**Ferritin (G3PS46) in Gasterosteus aculeatus**

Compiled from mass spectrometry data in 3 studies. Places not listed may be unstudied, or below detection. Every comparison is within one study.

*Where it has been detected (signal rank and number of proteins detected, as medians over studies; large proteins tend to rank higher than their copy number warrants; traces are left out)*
• body cavity fluid (Gasterosteus aculeatus with Schistocephalus solidus) [#73 of 180 (1 study)]
• body cavity fluid [#81 of 150 (1 study)]
• gill [#520 of 1200 (1 study)]
• liver [#460 of 710 (1 study)]